Bacillus subtilis yonS (SPbeta prophage-derived uncharacterized lipoprotein YonS)

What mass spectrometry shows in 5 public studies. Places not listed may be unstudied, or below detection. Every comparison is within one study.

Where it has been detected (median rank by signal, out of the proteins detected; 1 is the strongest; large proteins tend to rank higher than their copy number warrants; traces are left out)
• cultured cells  rank 640 of 1800 (4 studies, 600 to 930)
• pellicle biofilm  rank 1000 of 2500 (1 study)

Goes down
• pellicle biofilm of Bacillus subtilis NCIB 3610; 20 h vs 8 h of biofilm growth: 2.4× (n=3)
• pellicle biofilm of Bacillus subtilis NCIB 3610; 32 h vs 8 h of biofilm growth: 3× (n=3)